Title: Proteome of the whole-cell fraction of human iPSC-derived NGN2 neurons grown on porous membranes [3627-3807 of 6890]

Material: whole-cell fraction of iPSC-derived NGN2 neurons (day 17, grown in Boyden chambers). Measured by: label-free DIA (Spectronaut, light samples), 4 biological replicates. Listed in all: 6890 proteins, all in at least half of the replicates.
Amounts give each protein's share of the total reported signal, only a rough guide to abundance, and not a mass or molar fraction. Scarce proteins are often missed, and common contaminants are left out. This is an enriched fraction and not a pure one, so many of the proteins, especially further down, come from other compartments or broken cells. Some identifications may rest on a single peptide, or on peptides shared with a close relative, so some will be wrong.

rank,gene,name,abundance (ppm),found_in,known_location
3627,C19orf12,Protein C19orf12,26,4/4,mitochondrion and endoplasmic reticulum
3628,FLVCR1,Choline/ethanolamine transporter FLVCR1,26,4/4,cell membrane and mitochondrion
3629,COG2,Conserved oligomeric Golgi complex subunit 2,26,4/4,Golgi
3630,MAPK12,Mitogen-activated protein kinase 12,26,4/4,cytoplasm and nucleus
3631,LIN7C,Protein lin-7 homolog C,26,4/4,cell membrane and basolateral cell membrane
3632,GCLC,Glutamate--cysteine ligase catalytic subunit,26,4/4,
3633,CLPB,Mitochondrial disaggregase,26,4/4,mitochondrion
3634,DPY19L1,Protein C-mannosyl-transferase DPY19L1,26,4/4,endoplasmic reticulum
3635,BCAR1,Breast cancer anti-estrogen resistance protein 1,26,4/4,cell junction and focal adhesion
3636,HAX1,HCLS1-associated protein X-1,26,4/4,mitochondrion and endoplasmic reticulum
3637,PRIM2,DNA primase large subunit,26,4/4,
3638,RABGGTB,Geranylgeranyl transferase type-2 subunit beta,26,4/4,
3639,ERBB2,Receptor tyrosine-protein kinase erbB-2,26,3/4,cell membrane and cell projection
3640,TBC1D10B,TBC1 domain family member 10B,26,4/4,cytoplasm and cell membrane
3641,TM9SF1,Transmembrane 9 superfamily member 1,26,4/4,lysosome and cytoplasmic vesicle
3642,DNAJC17,DnaJ homolog subfamily C member 17,25,4/4,cytoplasm and nucleus
3643,CMIP,C-Maf-inducing protein,25,4/4,nucleus and cytoplasm
3644,WDR48,WD repeat-containing protein 48,25,4/4,nucleus and cytoplasm
3645,MRI1,Methylthioribose-1-phosphate isomerase,25,4/4,nucleus and cytoplasm
3646,CAMK4,Calcium/calmodulin-dependent protein kinase type IV,25,4/4,cytoplasm and nucleus
3647,TMEM201,Transmembrane protein 201,25,4/4,nucleus and cytoplasm
3648,SNF8,Vacuolar-sorting protein SNF8,25,4/4,cytoplasm and endosome membrane
3649,PCBD1,Pterin-4-alpha-carbinolamine dehydratase,25,4/4,cytoplasm and nucleus
3650,DHX38,Pre-mRNA-splicing factor ATP-dependent RNA helicase PRP16,25,4/4,nucleus
3651,DNMT3B,DNA (cytosine-5)-methyltransferase 3B,25,4/4,nucleus
3652,DAB2IP,Disabled homolog 2-interacting protein,25,4/4,cytoplasm and cell membrane
3653,PSMG2,Proteasome assembly chaperone 2,25,4/4,nucleus
3654,PACC1,Proton-activated chloride channel,25,4/4,cell membrane
3655,SLC17A5,Sialin,25,4/4,basolateral cell membrane and cytoplasmic vesicle
3656,LMAN2L,VIP36-like protein,25,4/4,endoplasmic reticulum and Golgi
3657,UFL1,E3 UFM1-protein ligase 1,25,4/4,endoplasmic reticulum and cytoplasm
3658,ABLIM2,Actin-binding LIM protein 2,25,4/4,cytoplasm
3659,METTL5,rRNA N(6)-adenosine-methyltransferase METTL5,25,4/4,nucleus and presynapse
3660,ZYG11B,Protein zyg-11 homolog B,25,4/4,cytoplasm
3661,PCYT1A,Choline-phosphate cytidylyltransferase A,25,4/4,cytoplasm and cytosol
3662,GSTK1,Glutathione S-transferase kappa 1,25,4/4,peroxisome
3663,NOL10,Nucleolar protein 10,25,4/4,nucleus and nucleolus
3664,RPL23A,Large ribosomal subunit protein uL23,25,4/4,cytoplasm and nucleus
3665,PCDH10,Protocadherin-10,25,4/4,cell membrane
3666,DDX51,ATP-dependent RNA helicase DDX51,25,4/4,nucleus and nucleolus
3667,SLC25A23,Mitochondrial adenyl nucleotide antiporter SLC25A23,25,4/4,mitochondrion
3668,CAMK1,Calcium/calmodulin-dependent protein kinase type 1,25,4/4,cytoplasm and nucleus
3669,SRRM1,Serine/arginine repetitive matrix protein 1,25,4/4,nucleus
3670,GSPT1,Eukaryotic peptide chain release factor GTP-binding subunit ERF3A,25,4/4,
3671,PRMT6,Protein arginine N-methyltransferase 6,25,4/4,nucleus
3672,FBXL19,F-box/LRR-repeat protein 19,25,4/4,cytoplasm and nucleus
3673,MCMBP,Mini-chromosome maintenance complex-binding protein,25,4/4,nucleus
3674,UBR3,E3 ubiquitin-protein ligase UBR3,25,4/4,membrane
3675,GRM2,Metabotropic glutamate receptor 2,25,4/4,cell membrane and synapse
3676,ATRX,Transcriptional regulator ATRX,25,4/4,nucleus and chromosome
3677,NCEH1,Neutral cholesterol ester hydrolase 1,25,4/4,cell membrane and microsome
3678,MRPL40,Large ribosomal subunit protein mL40,25,4/4,mitochondrion
3679,RABIF,Guanine nucleotide exchange factor MSS4,25,4/4,
3680,PRKAB2,5'-AMP-activated protein kinase subunit beta-2,25,4/4,
3681,TRAPPC2/TRAPPC2B,Trafficking protein particle complex subunit 2,25,4/4,cytoplasm and perinuclear region
3682,MRPL48,Large ribosomal subunit protein mL48,25,4/4,mitochondrion
3683,KDM4B,Lysine-specific demethylase 4B,25,4/4,nucleus
3684,PXDN,Peroxidasin homolog,25,4/4,secreted and extracellular space
3685,DYRK1B,Dual specificity tyrosine-phosphorylation-regulated kinase 1B,25,4/4,nucleus and nucleolus
3686,TMEM14C,Transmembrane protein 14C,25,4/4,mitochondrion
3687,CPQ,Carboxypeptidase Q,25,4/4,endoplasmic reticulum and Golgi
3688,ZDHHC5,Palmitoyltransferase ZDHHC5,25,4/4,cell membrane and synapse
3689,CDK8,Cyclin-dependent kinase 8,25,4/4,nucleus
3690,PHRF1,PHD and RING finger domain-containing protein 1,25,4/4,
3691,FRMD4A,FERM domain-containing protein 4A,25,4/4,cytoplasm and cytoskeleton
3692,SMG5,Nonsense-mediated mRNA decay factor SMG5,25,4/4,cytoplasm and nucleus
3693,PCF11,Pre-mRNA cleavage complex 2 protein Pcf11,25,4/4,nucleus
3694,UBR5,E3 ubiquitin-protein ligase UBR5,25,4/4,nucleus and cytoplasm
3695,DFFA,DNA fragmentation factor subunit alpha,25,4/4,cytoplasm
3696,PCDH1,Protocadherin-1,25,4/4,cell junction and cell membrane
3697,ARAP1,"Arf-GAP with Rho-GAP domain, ANK repeat and PH domain-containing protein 1",25,4/4,cytoplasm and Golgi
3698,COMT,Catechol O-methyltransferase,25,4/4,cytoplasm and cell membrane
3699,SRSF12,Serine/arginine-rich splicing factor 12,25,4/4,nucleus
3700,CCNT1,Cyclin-T1,25,4/4,nucleus
3701,HIF1AN,Hypoxia-inducible factor 1-alpha inhibitor,25,4/4,nucleus and cytoplasm
3702,FPGS,"Folylpolyglutamate synthase, mitochondrial",25,4/4,mitochondrion and cytoplasm
3703,ILK,Scaffold protein ILK,25,4/4,cell junction and focal adhesion
3704,SUN2,SUN domain-containing protein 2,25,4/4,nucleus and endosome membrane
3705,PTPRS,Receptor-type tyrosine-protein phosphatase S,25,4/4,cell membrane and cell projection
3706,MTX2,Metaxin-2,25,4/4,mitochondrion
3707,TRAPPC5,Trafficking protein particle complex subunit 5,25,4/4,Golgi and endoplasmic reticulum
3708,XRCC4,DNA repair protein XRCC4,25,4/4,nucleus and chromosome
3709,RASA3,Ras GTPase-activating protein 3,25,4/4,cell membrane
3710,PPP1R18,Phostensin,25,4/4,cytoplasm and cytoskeleton
3711,DNAJC5,DnaJ homolog subfamily C member 5,25,4/4,cytoplasm and cytosol
3712,DDHD2,Triacylglycerol hydrolase DDHD2,25,4/4,cytoplasm and cytosol
3713,LEMD3,Inner nuclear membrane protein Man1,25,4/4,nucleus
3714,SLC30A7,Zinc transporter 7,24,4/4,Golgi and cytoplasmic vesicle
3715,LRRC8A,Volume-regulated anion channel subunit LRRC8A,24,4/4,cell membrane and lysosome
3716,ANKRD17,Ankyrin repeat domain-containing protein 17,24,4/4,cytoplasm and nucleus
3717,CNPY3,Protein canopy homolog 3,24,4/4,endoplasmic reticulum
3718,FKBP1B,Peptidyl-prolyl cis-trans isomerase FKBP1B,24,4/4,cytoplasm and sarcoplasmic reticulum
3719,SLK,STE20-like serine/threonine-protein kinase,24,4/4,cytoplasm
3720,SCAI,Protein SCAI,24,4/4,membrane and nucleus
3721,COG5,Conserved oligomeric Golgi complex subunit 5,24,4/4,cytoplasm and cytosol
3722,CAAP1,Caspase activity and apoptosis inhibitor 1,24,4/4,
3723,TIAL1,Nucleolysin TIAR,24,4/4,nucleus and cytoplasm
3724,USE1,Vesicle transport protein USE1,24,4/4,endoplasmic reticulum
3725,THUMPD1,THUMP domain-containing protein 1,24,4/4,
3726,TRIM11,E3 ubiquitin-protein ligase TRIM11,24,3/4,cytoplasm and nucleus
3727,EXD2,Exonuclease 3'-5' domain-containing protein 2,24,4/4,mitochondrion and nucleus
3728,ZNF629,Zinc finger protein 629,24,4/4,nucleus
3729,TBK1,Serine/threonine-protein kinase TBK1,24,4/4,cytoplasm
3730,ACAN,Aggrecan core protein,24,3/4,secreted and extracellular space
3731,AKT1,RAC-alpha serine/threonine-protein kinase,24,4/4,cytoplasm and nucleus
3732,INPP5K,Inositol polyphosphate 5-phosphatase K,24,4/4,endoplasmic reticulum and cytoplasm
3733,PRKAG1,5'-AMP-activated protein kinase subunit gamma-1,24,4/4,
3734,NFYB,Nuclear transcription factor Y subunit beta,24,4/4,nucleus
3735,RABAC1,Prenylated Rab acceptor protein 1,24,4/4,cell membrane and cytoplasm
3736,ADAP1,Arf-GAP with dual PH domain-containing protein 1,24,4/4,nucleus and cytoplasm
3737,BOP1,Ribosome biogenesis protein BOP1,24,4/4,nucleus and nucleolus
3738,GPT2,Alanine aminotransferase 2,24,4/4,
3739,RAB11FIP2,Rab11 family-interacting protein 2,24,4/4,cell projection and phagocytic cup
3740,ARL15,ADP-ribosylation factor-like protein 15,24,4/4,
3741,FBXL20,F-box/LRR-repeat protein 20,24,4/4,cytoplasm
3742,MAD1L1,Mitotic spindle assembly checkpoint protein MAD1,24,4/4,nucleus and chromosome
3743,NELFCD,Negative elongation factor C/D,24,4/4,nucleus
3744,RBBP9,Serine hydrolase RBBP9,24,4/4,
3745,ZNF462,Zinc finger protein 462,24,4/4,nucleus
3746,STAG1,Cohesin subunit SA-1,24,4/4,nucleus and chromosome
3747,UQCC5,Ubiquinol-cytochrome c reductase complex assembly factor 5,24,3/4,mitochondrion
3748,USP8,Ubiquitin carboxyl-terminal hydrolase 8,24,4/4,cytoplasm and nucleus
3749,H1-6,Histone H1t,24,4/4,nucleus and chromosome
3750,PTMS,Parathymosin,24,3/4,
3751,CACNB1,Voltage-dependent L-type calcium channel subunit beta-1,24,4/4,cell membrane and sarcolemma
3752,CMBL,Carboxymethylenebutenolidase homolog,24,4/4,cytoplasm and cytosol
3753,ELOVL5,Very long chain fatty acid elongase 5,24,3/4,endoplasmic reticulum and cell projection
3754,BICD2,Protein bicaudal D homolog 2,24,4/4,Golgi and cytoplasm
3755,GGA1,ADP-ribosylation factor-binding protein GGA1,24,4/4,Golgi and endosome membrane
3756,LAMB1,Laminin subunit beta-1,24,4/4,secreted and extracellular space
3757,POLR3A,DNA-directed RNA polymerase III subunit RPC1,24,4/4,nucleus and cytoplasm
3758,POLR2C,DNA-directed RNA polymerase II subunit RPB3,24,4/4,nucleus
3759,NOL6,Nucleolar protein 6,24,4/4,nucleus and nucleolus
3760,FOCAD,Focadhesin,24,4/4,cell junction and focal adhesion
3761,POLR1A,DNA-directed RNA polymerase I subunit RPA1,24,4/4,nucleus and nucleolus
3762,JMJD7,Bifunctional peptidase and (3S)-lysyl hydroxylase JMJD7,24,4/4,nucleus and cytoplasm
3763,HERC1,Probable E3 ubiquitin-protein ligase HERC1,24,4/4,membrane and cytoplasm
3764,SEC13,Protein SEC13 homolog,24,4/4,cytoplasmic vesicle and copii-coated vesicle membrane
3765,SPATS2,Spermatogenesis-associated serine-rich protein 2,24,4/4,cytoplasm
3766,SCAPER,S phase cyclin A-associated protein in the endoplasmic reticulum,24,4/4,endoplasmic reticulum and nucleus
3767,SMARCE1,SWI/SNF-related matrix-associated actin-dependent regulator of chromatin subfamily E member 1,24,4/4,nucleus
3768,CGN,Cingulin,24,4/4,cell junction and tight junction
3769,ATP6V0C,V-type proton ATPase 16 kDa proteolipid subunit c,24,4/4,cytoplasmic vesicle and clathrin-coated vesicle membrane
3770,KMT5C,Histone-lysine N-methyltransferase KMT5C,24,4/4,nucleus and chromosome
3771,TPR,Nucleoprotein TPR,24,4/4,nucleus and nuclear pore complex
3772,FAM234A,Protein FAM234A,24,4/4,membrane
3773,WDR18,WD repeat-containing protein 18,24,4/4,nucleus and nucleolus
3774,DDRGK1,DDRGK domain-containing protein 1,24,4/4,endoplasmic reticulum
3775,ANKLE2,Ankyrin repeat and LEM domain-containing protein 2,24,4/4,endoplasmic reticulum
3776,ABCA3,Phospholipid-transporting ATPase ABCA3,24,4/4,endosome and multivesicular body membrane
3777,THOC1,THO complex subunit 1,24,4/4,nucleus and nucleoplasm
3778,GABPA,GA-binding protein alpha chain,24,4/4,nucleus
3779,CEBPZ,CCAAT/enhancer-binding protein zeta,24,4/4,nucleus
3780,TMEM41A,Transmembrane protein 41A,24,4/4,membrane
3781,RRP8,Ribosomal RNA-processing protein 8,24,4/4,nucleus and nucleolus
3782,RAB22A,Ras-related protein Rab-22A,24,4/4,endosome membrane and cell membrane
3783,RPLP1,Large ribosomal subunit protein P1,24,4/4,
3784,FADD,FAS-associated death domain protein,24,4/4,cytoplasm
3785,NCOR1,Nuclear receptor corepressor 1,24,4/4,nucleus
3786,SDK2,Protein sidekick-2,24,4/4,cell membrane and synapse
3787,SDF4,45 kDa calcium-binding protein,24,4/4,Golgi and cytoplasm
3788,PLEKHA1,Pleckstrin homology domain-containing family A member 1,24,4/4,cytoplasm and cell membrane
3789,CWF19L1,CWF19-like protein 1,24,4/4,
3790,KIAA0930,Uncharacterized protein KIAA0930,24,4/4,
3791,TLN1,Talin-1,24,4/4,cell projection and ruffle membrane
3792,CNEP1R1,Nuclear envelope phosphatase-regulatory subunit 1,24,4/4,nucleus and cytoplasm
3793,GNE,Bifunctional UDP-N-acetylglucosamine 2-epimerase/N-acetylmannosamine kinase,24,4/4,cytoplasm and cytosol
3794,ICMT,Protein-S-isoprenylcysteine O-methyltransferase,24,4/4,endoplasmic reticulum
3795,TAPT1,Transmembrane anterior posterior transformation protein 1 homolog,24,4/4,cytoplasm and cytoskeleton
3796,SARDH,"Sarcosine dehydrogenase, mitochondrial",24,4/4,mitochondrion
3797,EFR3B,Protein EFR3 homolog B,24,4/4,cell membrane and cytoplasm
3798,IQSEC1,IQ motif and SEC7 domain-containing protein 1,24,4/4,cytoplasm and nucleus
3799,UBAC2,Ubiquitin-associated domain-containing protein 2,24,4/4,endoplasmic reticulum
3800,PHF1,PHD finger protein 1,24,4/4,nucleus and cytoplasm
3801,RIMS1,Regulating synaptic membrane exocytosis protein 1,24,4/4,cell membrane and synapse
3802,INPP5F,Phosphatidylinositide phosphatase SAC2,24,4/4,membrane and clathrin-coated pit
3803,KIF4A,Chromosome-associated kinesin KIF4A,24,4/4,nucleus and cytoplasm
3804,RBPJ,Recombining binding protein suppressor of hairless,24,4/4,nucleus and cytoplasm
3805,ZNF24,Zinc finger protein 24,24,4/4,nucleus
3806,PIK3C2B,Phosphatidylinositol 4-phosphate 3-kinase C2 domain-containing subunit beta,24,4/4,microsome and cell membrane
3807,GTF2E1,General transcription factor IIE subunit 1,24,4/4,nucleus